## Sulfhydryl oxidase (QSOX1), Equus caballus

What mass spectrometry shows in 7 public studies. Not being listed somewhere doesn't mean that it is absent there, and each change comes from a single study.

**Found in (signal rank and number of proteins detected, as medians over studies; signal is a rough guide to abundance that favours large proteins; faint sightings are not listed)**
* seminal plasma  rank 14 of 550 (1 study)
* synovial fluid  rank 64 of 670 (1 study)
* superficial digital flexor tendon  rank 240 of 4600 (1 study)
* deep digital flexor tendon  rank 240 of 3900 (1 study)
* common digital extensor tendon  rank 260 of 3800 (1 study)
* uterine fluid  rank 120 of 360 (1 study)
* articular cartilage  rank 530 of 3000 (1 study)
* dental pulp  rank 550 of 880 (1 study)

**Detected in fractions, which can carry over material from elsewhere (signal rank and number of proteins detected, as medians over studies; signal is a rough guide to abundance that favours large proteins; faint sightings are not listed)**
* myofibroblasts, culture medium  rank 54 of 610 (1 study)
* co-culture, culture medium  rank 58 of 600 (1 study)